## Macaca fascicularis TNS1 (Tensin 1)

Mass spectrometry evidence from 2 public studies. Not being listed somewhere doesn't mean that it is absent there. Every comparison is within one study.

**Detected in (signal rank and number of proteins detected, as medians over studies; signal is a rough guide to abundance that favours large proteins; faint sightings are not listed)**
- spinal cord [no. 1700 of 5200 (1 study)]
- liver [no. 2100 of 4300 (1 study)]
- cerebral cortex [no. 2800 of 5300 (1 study)]